## Pseudomonas aeruginosa Probable aldehyde dehydrogenase (PA1601)

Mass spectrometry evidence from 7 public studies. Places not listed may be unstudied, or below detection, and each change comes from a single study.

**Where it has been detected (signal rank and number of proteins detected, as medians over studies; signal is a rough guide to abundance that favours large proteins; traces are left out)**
  cultured cells (Pseudomonas aeruginosa with Pseudomonas phage WCHPA-P1) [rank 1100 of 3400 (1 study)]
  cultured cells [rank 1000 of 2800 (5 studies, 580 to 1400)]
  cultured cells (Pseudomonas aeruginosa with Pseudomonas phage phiKZ) [rank 1200 of 3000 (2 studies)]

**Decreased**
  Pseudomonas aeruginosa clinical isolate LESB58 grown in cation-adjusted Mueller-Hinton broth; carbenicillin (4 h) vs untreated 4 h control: 2.4x (n=4)